## zgc:153284 – Uncharacterized protein LOC751696 isoform 2 in Danio rerio

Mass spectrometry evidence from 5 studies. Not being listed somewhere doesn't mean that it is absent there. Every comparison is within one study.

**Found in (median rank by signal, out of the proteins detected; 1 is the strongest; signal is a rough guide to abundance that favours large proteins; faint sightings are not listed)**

- larval trunk	rank 1300 of 5700 (1 study)
- eye	rank 1300 of 2700 (1 study)
- sperm	rank 1800 of 4700 (1 study)
- larva	rank 2200 of 6000 (1 study)
- embryo	rank 5200 of 7700 (1 study)